**BZW1 eIF5-mimic protein 2 in Homo sapiens [Q7L1Q6] (entries 1 to 264 of 1057)**

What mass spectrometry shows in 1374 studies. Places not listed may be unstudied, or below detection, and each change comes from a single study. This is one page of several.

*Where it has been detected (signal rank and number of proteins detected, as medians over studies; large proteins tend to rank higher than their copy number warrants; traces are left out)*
HaCaT cells (Homo sapiens with Human alphaherpesvirus 1)	rank 190 of 5800 (1 study)
TIG-3 cells	rank 220 of 6700 (1 study)
HFFF2 cells (Homo sapiens with Human betaherpesvirus 5)	rank 220 of 6800 (1 study)
iPSC-derived astrocytes (Homo sapiens with JC polyomavirus)	rank 250 of 7600 (1 study)
HFFF2 cells	rank 260 of 6700 (1 study)
iPSC-derived neuronal cells	rank 280 of 7600 (1 study)
cervical squamous cell carcinoma cells	rank 270 of 6300 (1 study)
MDA-MB-231-LM2 cells	rank 260 of 5600 (1 study)
placenta barrier model	rank 300 of 7000 (1 study)
BLM cells	rank 320 of 7700 (1 study)
293T cells (Homo sapiens with Severe acute respiratory syndrome coronavirus 2)	rank 320 of 7600 (1 study)
HFFF-TERT fibroblasts (Homo sapiens with human cytomegalovirus)	rank 290 of 5800 (1 study)
renal proximal tubular epithelial cells (Homo sapiens with BK polyomavirus)	rank 330 of 7500 (1 study)
SK-MEL-147 cells	rank 340 of 8000 (1 study)
OECM-1 cells	rank 320 of 6700 (1 study)
renal proximal tubular epithelial cells	rank 360 of 7500 (1 study)
HFFF-TERT fibroblasts (Homo sapiens with Vaccinia virus)	rank 350 of 6900 (2 studies, 320 to 390)
HLE-B3 cells	rank 290 of 4600 (1 study)
nasal mucosa	rank 270 of 4000 (1 study)
osteoblasts	rank 360 of 7100 (1 study)
OKF6/TERT1 cells	rank 280 of 4100 (1 study)
giant cell tumor of bone cells	rank 370 of 7000 (1 study)
osteosarcoma cells	rank 370 of 7100 (1 study)
mammary epithelial and breast cancer cell lines	rank 290 of 4300 (1 study)
HFFF-TERT fibroblasts	rank 370 of 6900 (2 studies, 320 to 410)
urothelial cells (Homo sapiens with BK polyomavirus)	rank 390 of 7500 (1 study)
cartilage chondrocytes	rank 250 of 3100 (1 study)
SKOV3-IP1 cells	rank 360 of 6300 (1 study)
urothelial cells	rank 400 of 7500 (1 study)
MRC-5 cells (Homo sapiens with Simian adenovirus Y25 with Severe acute respiratory syndrome coronavirus 2)	rank 350 of 5900 (1 study)
intestinal epithelial cell monolayers	rank 350 of 5500 (1 study)
RD cells (Homo sapiens with Enterovirus A71)	rank 240 of 2600 (1 study)
MCF7 and T47D cells	rank 410 of 7400 (1 study)
pleura	rank 360 of 5500 (1 study)
MRC-5 cells	rank 330 of 4700 (2 studies, 300 to 360)
U1 cells (Homo sapiens with Human immunodeficiency virus 1)	rank 400 of 6400 (1 study)
pericytes	rank 400 of 6500 (1 study)
IMR-90 cells	rank 430 of 7500 (1 study)
143B cells	rank 340 of 4500 (1 study)
neural stem cells	rank 460 of 8400 (2 studies, 430 to 500)
triple-negative breast cancer cells	rank 240 of 2300 (1 study)
SNU-C5 cells (Homo sapiens with Escherichia coli)	rank 490 of 9100 (1 study)
brain endothelial cells	rank 480 of 8500 (1 study)
NCI-H1568 cells	rank 440 of 7200 (1 study)
HT-1080 cells	rank 370 of 5000 (5 studies, 140 to 600)
T2 cells	rank 350 of 4700 (1 study)
kidney tubular epithelial cells	rank 500 of 9200 (1 study)
pericytes (Homo sapiens with Human immunodeficiency virus 1 with Severe acute respiratory syndrome coronavirus 2)	rank 420 of 6500 (1 study)
THP-1 macrophages (Homo sapiens with Vaccinia virus)	rank 450 of 7200 (1 study)
SCC61 cells	rank 310 of 3300 (1 study)
WM239A cells	rank 460 of 7200 (1 study)
A549-ACE2 cells	rank 420 of 5700 (3 studies, 160 to 820)
telencephalic organoids	rank 430 of 5900 (1 study)
A549 cells (Homo sapiens with Simian adenovirus Y25 with Severe acute respiratory syndrome coronavirus 2)	rank 450 of 6400 (1 study)
endothelial cells	rank 370 of 4300 (1 study)
lung endothelial cells	rank 530 of 8500 (1 study)
hTERT RPE-1 cells	rank 480 of 7100 (3 studies, 400 to 720)
Huh7 cells (Homo sapiens with SARS coronavirus)	rank 460 of 6500 (1 study)
aortic smooth muscle cells	rank 420 of 5300 (1 study)
liver sinusoidal endothelial cells	rank 480 of 6800 (1 study)
A549-ACE2 cells (Homo sapiens with Severe acute respiratory syndrome coronavirus 2)	rank 440 of 5700 (3 studies, 160 to 930)
kidney endothelial cells	rank 530 of 8500 (1 study)
lymphoma cell lines	rank 560 of 9100 (1 study)
SNU-C5 cells	rank 520 of 8000 (1 study)
pluripotent stem cells	rank 440 of 5600 (1 study)
H1299 cells	rank 500 of 7300 (3 studies, 470 to 1200)
valve interstitial cells	rank 510 of 7600 (1 study)
cancer cell lines	rank 490 of 6900 (2 studies, 280 to 700)
H4 neuroglioma cells	rank 350 of 3500 (1 study)
BT-474 cells	rank 460 of 5800 (4 studies, 300 to 660)
coronary artery smooth muscle cells	rank 380 of 4000 (1 study)
1321N1 cells	rank 630 of 11000 (1 study)
fibroblasts (Homo sapiens with Human betaherpesvirus 5)	rank 500 of 6900 (1 study)
SUM159PT cells	rank 460 of 5600 (5 studies, 240 to 850)
PC-3 cells	rank 470 of 5800 (10 studies, middle half 420 to 670)
aortic endothelial cells	rank 480 of 6100 (2 studies, 430 to 540)
embryonic stem cells	rank 520 of 7100 (6 studies, 200 to 1400)
iPS cells	rank 390 of 3800 (4 studies, 340 to 640)
cancer-associated fibroblasts	rank 510 of 6700 (2 studies, 400 to 620)
iPSC-derived cardioids	rank 420 of 4600 (1 study)
luminal progenitor cells	rank 480 of 5800 (1 study)
SNU-423 cells	rank 510 of 6600 (1 study)
WI-38 cells	rank 320 of 2500 (1 study)
iPSC-derived cardiomyocyte differentiation culture	rank 420 of 4400 (1 study)
MNT-1 cells	rank 480 of 5800 (2 studies, 300 to 660)
MM6 cells	rank 490 of 5900 (1 study)
Mono-Mac-6 cells	rank 490 of 6000 (1 study)
bone marrow mesenchymal stem cells	rank 400 of 4000 (3 studies, 180 to 710)
HFFF-TERT fibroblasts (Homo sapiens with Human betaherpesvirus 5)	rank 540 of 7000 (2 studies, 500 to 570)
LN-18 cells	rank 310 of 2300 (1 study)
MOLT-4 cells	rank 480 of 5600 (2 studies, 400 to 560)
pericytes (Homo sapiens with Severe acute respiratory syndrome coronavirus 2)	rank 520 of 6500 (1 study)
SW1990 cells	rank 540 of 7000 (1 study)
SGBS preadipocytes	rank 330 of 2600 (1 study)
neuroepithelial stem cells	rank 370 of 3200 (1 study)
dermal microvascular endothelial cells	rank 540 of 6700 (2 studies, 270 to 800)
LPS141 cells	rank 530 of 6600 (1 study)
LN-229 cells	rank 350 of 2900 (1 study)
differentiated neural progenitor cells	rank 510 of 5900 (1 study)
UM-UC-3 cells	rank 430 of 4100 (2 studies, 410 to 440)
SiHa cells (Homo sapiens with Human papillomavirus type 16)	rank 420 of 3900 (1 study)
DU145 cells	rank 520 of 6200 (2 studies, 490 to 560)
bronchial epithelial cells (Homo sapiens with Severe acute respiratory syndrome coronavirus 2)	rank 490 of 5400 (1 study)
fibroblasts (Homo sapiens with human cytomegalovirus)	rank 550 of 6600 (1 study)
Calu-3 cells (Homo sapiens with Severe acute respiratory syndrome coronavirus 2)	rank 580 of 7400 (4 studies, 400 to 710)
NCI-H23 cells	rank 500 of 5400 (2 studies, 460 to 540)
DKFZ-BT40 cells	rank 510 of 5600 (1 study)
bladder cancer cell lines	rank 480 of 4900 (1 study)
bronchial epithelial cells (Homo sapiens with Severe acute respiratory syndrome-related coronavirus)	rank 510 of 5400 (1 study)
dermal lymphatic endothelial cells	rank 470 of 4600 (1 study)
liver endothelial cells	rank 640 of 8400 (1 study)
astrocytes (Homo sapiens with Severe acute respiratory syndrome coronavirus 2)	rank 520 of 5600 (1 study)
HAP1 cells	rank 580 of 7000 (12 studies, middle half 520 to 720)
LNCaP AI cells	rank 580 of 6700 (1 study)
RPE1 cells	rank 390 of 3000 (5 studies, 280 to 1100)
iPSC-derived neural cells	rank 640 of 8300 (1 study)
Tig120 fibroblasts	rank 420 of 3500 (1 study)
BJ-5ta cells	rank 570 of 6400 (1 study)
LUHMES cells	rank 480 of 4700 (2 studies, 340 to 630)
neural progenitor cells	rank 540 of 5700 (5 studies, 270 to 720)
cardiac endothelial cells	rank 660 of 8400 (1 study)
A549 cells (Homo sapiens with Influenza A virus)	rank 600 of 7100 (4 studies, 370 to 810)
RD cells	rank 640 of 7700 (2 studies, 630 to 640)
GP2d cells	rank 570 of 6200 (1 study)
SH-SY5Y cells	rank 620 of 7100 (16 studies, middle half 530 to 990)
iPSC-derived dopaminergic neurons	rank 690 of 8800 (1 study)
HEL cells	rank 550 of 5500 (1 study)
Huh7 xenograft tumor (Homo sapiens with Mus musculus)	rank 490 of 4400 (1 study)
KG-1 cells	rank 580 of 6000 (1 study)
LM2 cells	rank 630 of 7100 (1 study)
Huh7 cells (Homo sapiens with Severe acute respiratory syndrome coronavirus 2)	rank 570 of 5900 (2 studies, 410 to 740)
Kasumi-1 cells	rank 530 of 5000 (2 studies, 430 to 630)
KM12 cells	rank 560 of 5500 (2 studies, 470 to 640)
SIG-M5 cells	rank 570 of 5800 (1 study)
trophectoderm-like cells	rank 700 of 8600 (1 study)
fibroblasts (Homo sapiens with Murine respirovirus)	rank 640 of 7300 (1 study)
blood outgrowth endothelial cells	rank 690 of 8300 (1 study)
Caco-2 cells (Homo sapiens with Severe acute respiratory syndrome coronavirus 2)	rank 540 of 5100 (4 studies, 260 to 1100)
gastric cancer cell lines	rank 660 of 7500 (1 study)
mesangial cells	rank 630 of 6800 (1 study)
LS1034 cells	rank 680 of 7900 (1 study)
HUVEC	rank 590 of 6000 (7 studies, 240 to 1800)
SD-1 cells	rank 580 of 5700 (1 study)
CD4+ CAR-T cells	rank 550 of 5100 (1 study)
A2780 cells	rank 660 of 7300 (3 studies, 520 to 820)
double-positive cells	rank 580 of 5800 (1 study)
HEL92.1.7 cells	rank 590 of 5800 (1 study)
Ewing sarcoma cells	rank 670 of 7300 (1 study)
SW480 cells	rank 630 of 6500 (9 studies, middle half 470 to 650)
SEM cells	rank 710 of 8100 (1 study)
HEK293 Flp-In cells	rank 720 of 8400 (1 study)
MDA-MB-436 cells	rank 320 of 1600 (1 study)
HCT116 cells	rank 570 of 5300 (33 studies, middle half 400 to 730)
T-ALL cells	rank 550 of 4800 (2 studies, 470 to 640)
Merkel cell carcinoma xenograft tumor (Homo sapiens with Mus musculus)	rank 830 of 11000 (1 study)
A549 cells (Homo sapiens with Influenza B virus)	rank 590 of 5300 (1 study)
Flp-In 293 cells	rank 710 of 7700 (1 study)
BT40 cells	rank 550 of 4600 (1 study)
ARPE-19 cells	rank 660 of 6600 (2 studies, 650 to 670)
A549 cells	rank 640 of 6200 (31 studies, middle half 430 to 830)
cultured cancer cells	rank 740 of 8300 (1 study)
CHME3 cells	rank 500 of 3800 (1 study)
tumor pericytes	rank 610 of 5600 (1 study)
Hs 578T cells	rank 620 of 5600 (2 studies, 510 to 720)
hESC-derived organoids	rank 700 of 7200 (1 study)
astrocytes (Homo sapiens with Human immunodeficiency virus 1 with Severe acute respiratory syndrome coronavirus 2)	rank 620 of 5600 (1 study)
BT-20 cells	rank 650 of 6000 (2 studies, 520 to 780)
Huh7 cells (Homo sapiens with MERS coronavirus)	rank 690 of 6900 (1 study)
NCI-H1975 cells	rank 620 of 5500 (2 studies, 550 to 690)
AML cells	rank 650 of 6000 (3 studies, 610 to 3500)
iPSC-derived myoblasts	rank 640 of 5700 (1 study)
ES-2 cells	rank 590 of 4800 (1 study)
bone marrow stromal cells	rank 450 of 2800 (2 studies, 360 to 540)
KG-1a cells	rank 660 of 6000 (1 study)
organotypic epidermis	rank 700 of 6700 (1 study)
enteroids	rank 680 of 6300 (1 study)
Panc-1 cells	rank 640 of 5600 (8 studies, middle half 590 to 840)
Ishikawa cells	rank 630 of 5400 (2 studies, 500 to 750)
EOL-1 cells	rank 660 of 5900 (1 study)
intestinal organoid monolayers (Homo sapiens with microbial community)	rank 680 of 6300 (1 study)
Calu-3 cells	rank 740 of 7400 (2 studies, 660 to 820)
bronchial epithelial cells	rank 520 of 3700 (3 studies, 220 to 710)
embryoid bodies	rank 730 of 7200 (1 study)
MCF10A cells	rank 580 of 4500 (10 studies, middle half 500 to 1000)
AGS cells	rank 630 of 5300 (3 studies, 560 to 830)
RERF-LC-KJ cells	rank 500 of 3300 (1 study)
hematopoietic stem cells	rank 510 of 3500 (1 study)
induced pluripotent stem cells	rank 720 of 7000 (20 studies, middle half 620 to 1200)
GSC456 glioblastoma stem cells	rank 730 of 7000 (1 study)
JSQ-3 cells	rank 500 of 3300 (1 study)
gingival fibroblasts (Homo sapiens with Human alphaherpesvirus 1)	rank 630 of 5200 (1 study)
ovarian clear cell carcinoma cells	rank 680 of 6100 (1 study)
endothelial colony forming cells	rank 800 of 8300 (1 study)
N/TERT keratinocytes	rank 600 of 4700 (1 study)
synovial membrane	rank 730 of 7000 (1 study)
A431 cells	rank 690 of 6200 (4 studies, 630 to 940)
fibroblasts	rank 670 of 5700 (6 studies, 210 to 780)
Huh1 cells	rank 680 of 5900 (2 studies, 470 to 880)
A673 cells	rank 680 of 5900 (2 studies, 480 to 890)
OCI-AML5 cells	rank 680 of 5900 (1 study)
U2OS cells	rank 620 of 4800 (20 studies, middle half 520 to 740)
metastatic pancreatic ductal adenocarcinoma tumor	rank 750 of 7000 (1 study)
EA.hy926 cells	rank 800 of 7900 (2 studies, 560 to 1000)
differentiated neurons	rank 510 of 3200 (1 study)
synovial fibroblasts	rank 580 of 4100 (2 studies, 530 to 630)
Ewing sarcoma xenograft tumors (Homo sapiens with Mus musculus)	rank 680 of 5600 (1 study)
H9 embryonic stem cells	rank 620 of 4600 (1 study)
PLB-985 cells	rank 710 of 5900 (1 study)
SK-MEL-2 cells	rank 750 of 6600 (1 study)
1BR3-hTERT cells	rank 790 of 7400 (1 study)
OCI-AML3 cells	rank 660 of 5100 (2 studies, 560 to 750)
H1792 cells	rank 500 of 2900 (1 study)
A1847 cells	rank 620 of 4400 (1 study)
QBI-293 cells	rank 780 of 7000 (1 study)
NALM-6 cells	rank 840 of 8100 (1 study)
NCI-H292 cells	rank 420 of 2000 (1 study)
Mast97 cells	rank 880 of 8700 (1 study)
LM3 cells	rank 680 of 5300 (1 study)
articular chondrocytes	rank 600 of 4000 (2 studies, 390 to 800)
KM12SM cells	rank 770 of 6700 (1 study)
MV4-11 cells	rank 780 of 6700 (5 studies, 630 to 1100)
hepatic stellate cells	rank 760 of 6400 (1 study)
OV81.2 cells	rank 810 of 7200 (1 study)
bone marrow mesenchymal stromal cells	rank 660 of 4800 (2 studies, 630 to 700)
C-33 A cells	rank 350 of 1400 (1 study)
PL-21 cells	rank 730 of 5700 (1 study)
A549-hACE2 cells (Homo sapiens with Severe acute respiratory syndrome coronavirus 2)	rank 790 of 6700 (1 study)
BT-549 cells	rank 740 of 5900 (4 studies, 490 to 800)
Hep3B2.1-7 cells	rank 780 of 6600 (1 study)
HUVEC-CS cells	rank 740 of 5900 (1 study)
A549-hACE2 cells	rank 790 of 6700 (1 study)
T cells	rank 590 of 3700 (7 studies, 400 to 1100)
HPAF-II cells	rank 600 of 3800 (2 studies, 590 to 610)
RMG-1 cells	rank 490 of 2500 (1 study)
HepG2 cells	rank 740 of 5800 (21 studies, middle half 620 to 1200)
low-grade serous ovarian cancer cells	rank 560 of 3400 (1 study)
colon cancer cells	rank 760 of 6100 (1 study)
Ramos cells	rank 650 of 4500 (5 studies, 540 to 1400)
SUIT-2 cells	rank 470 of 2300 (2 studies, 240 to 690)
293T cells	rank 720 of 5400 (2 studies, 340 to 1100)
MDA-MB-231 cells	rank 660 of 4500 (37 studies, middle half 410 to 860)
HPNE cells	rank 690 of 4900 (1 study)
pancreatic cancer cells	rank 780 of 6300 (3 studies, 610 to 1400)
SeAx cells	rank 580 of 3500 (1 study)
bone marrow mesenchymal progenitor cells	rank 580 of 3500 (1 study)
K029A cells	rank 810 of 6600 (1 study)
cholangiocytes	rank 860 of 7500 (1 study)
MIA PaCa-2 cells	rank 710 of 5100 (11 studies, middle half 620 to 780)
brain microvascular endothelial cells	rank 700 of 4900 (5 studies, 450 to 940)
RS4;11 cells	rank 760 of 5800 (1 study)
NIH:OVCAR-3 cells	rank 700 of 4900 (1 study)
mammary xenograft tumor (Homo sapiens with Mus musculus)	rank 910 of 8100 (1 study)
AC16 cells	rank 820 of 6500 (2 studies, 810 to 830)
iPSC-derived cardiac cells	rank 850 of 6800 (1 study)
limbal epithelial stem cells	rank 660 of 4100 (1 study)
liver spheroids	rank 620 of 3600 (2 studies, 460 to 780)
myotubes	rank 610 of 3500 (2 studies, 410 to 800)
UMRC-2 cells	rank 510 of 2400 (1 study)
iPSC-derived podocytes	rank 600 of 3400 (1 study)
SCC13 cells	rank 690 of 4400 (1 study)
neurons	rank 790 of 5800 (1 study)
WPMY-1 cells	rank 580 of 3100 (1 study)
JHOC-5 cells	rank 870 of 6900 (2 studies, 830 to 900)
keratinocytes	rank 670 of 4100 (6 studies, 340 to 1800)